Staphylococcus aureus gtaB UTP--glucose-1-phosphate uridylyltransferase [Q2G1T6]

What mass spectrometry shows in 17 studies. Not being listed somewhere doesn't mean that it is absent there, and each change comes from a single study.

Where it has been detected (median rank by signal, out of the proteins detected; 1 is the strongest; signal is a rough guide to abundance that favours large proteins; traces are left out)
- cultured cells [rank 490 of 1500 (16 studies, middle half 450 to 570)]

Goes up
- A549 cell infection environment vs TSB medium [ciprofloxacin-resistant Staphylococcus aureus (strain NCTC 8325 background)]: 1.6x (n=3)
- A549 cell infection environment vs TSB medium [ciprofloxacin-sensitive Staphylococcus aureus (strain NCTC 8325 background)]: 1.6x (n=3)
- growth in milk vs growth on BHI [Staphylococcus aureus JE2 (MRSA) cultures grown on agar]: 1.7x (n=5)

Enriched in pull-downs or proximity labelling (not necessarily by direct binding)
- PL11 probe enrichment vs DMSO [probe-labelled proteins enriched from live Staphylococcus aureus USA300 TnpdxS cells]: 2.5x (n=3)